## Saccharomyces cerevisiae MSM1 – Methionine--tRNA ligase, mitochondrial

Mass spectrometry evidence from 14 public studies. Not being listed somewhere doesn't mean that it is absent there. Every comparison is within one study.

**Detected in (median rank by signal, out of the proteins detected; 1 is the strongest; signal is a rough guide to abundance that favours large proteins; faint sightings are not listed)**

• cultured cells; #2000 of 4000 (9 studies, middle half 1600 to 2300)

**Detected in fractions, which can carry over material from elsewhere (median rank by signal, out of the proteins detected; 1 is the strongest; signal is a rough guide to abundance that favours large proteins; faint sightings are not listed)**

• cultured cells, mitochondria; #410 of 1400 (3 studies, 280 to 700)

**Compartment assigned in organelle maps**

• mitochondrion; yeast cells

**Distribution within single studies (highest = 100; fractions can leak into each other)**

• fractions of cultured cells: 3,000 g pellet 100, 1,000 g pellet 87, 6,000 g pellet 8

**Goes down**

• Saccharomyces cerevisiae chemostat cultures at dilution rate 0.2 per hour | nitrogen limitation (C/N 30) vs carbon limitation | 1.4-fold (n=2)
• Saccharomyces cerevisiae chemostat cultures at dilution rate 0.2 per hour | nitrogen limitation (C/N 50) vs carbon limitation | 1.6-fold (n=2)
• Saccharomyces cerevisiae chemostat cultures at dilution rate 0.2 per hour | nitrogen limitation (C/N 115) vs carbon limitation | 1.8-fold (n=2)
• mitochondria isolated from Saccharomyces cerevisiae YPH499 cells | 37 °C vs 23 °C in wild type | 1.5-fold (n=4)